Glutamate decarboxylase (ZEAMMB73_Zm00001d031749), Zea mays

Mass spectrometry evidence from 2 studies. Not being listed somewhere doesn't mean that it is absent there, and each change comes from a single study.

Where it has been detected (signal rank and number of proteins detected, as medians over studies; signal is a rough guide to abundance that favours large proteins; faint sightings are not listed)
- root	#990 of 2200 (1 study)

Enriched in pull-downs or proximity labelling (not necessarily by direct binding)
- FEA3-TurboID pull-down vs non-transgenic pull-down — streptavidin pull-downs from shoot apices of maize plants treated with biotin vs streptavidin pull-downs from shoot apices of maize non-transgenic plants treated with biotin — 2.2× (n=3)
- BAM1D-TurboID pull-down vs non-transgenic pull-down — streptavidin pull-downs from shoot apices of maize plants treated with biotin vs streptavidin pull-downs from shoot apices of maize non-transgenic plants treated with biotin — 2.2× (n=3)